**PLPP1 – Phospholipid phosphatase 1, Bos taurus [Q32KV9]**

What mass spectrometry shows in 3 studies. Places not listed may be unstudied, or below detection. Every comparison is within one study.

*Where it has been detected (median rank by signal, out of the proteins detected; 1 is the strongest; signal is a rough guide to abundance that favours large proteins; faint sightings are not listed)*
• endometrial epithelial cells	#520 of 1700 (1 study)
• sperm	#600 of 1700 (1 study)
• granulosa cells	#2600 of 4100 (1 study)

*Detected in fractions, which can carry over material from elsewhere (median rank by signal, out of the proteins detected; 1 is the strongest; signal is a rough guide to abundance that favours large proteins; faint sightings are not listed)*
• seminal plasma, extracellular vesicles	#300 of 1800 (1 study)